Cavia porcellus CHCHD3, MICOS complex subunit

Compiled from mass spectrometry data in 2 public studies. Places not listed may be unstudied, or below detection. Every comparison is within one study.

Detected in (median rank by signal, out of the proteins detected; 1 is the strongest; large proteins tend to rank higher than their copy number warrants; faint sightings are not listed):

- retina [no. 720 of 6600 (1 study)]
- sclera [no. 1000 of 6100 (1 study)]
- choroid [no. 1400 of 6700 (1 study)]

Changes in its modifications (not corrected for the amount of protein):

- S50 phosphorylation (XP_013005958.1): left ventricle free wall of guinea pig hearts; aortic constriction plus isoproterenol heart failure vs sham control: 1.3-fold higher (n=4)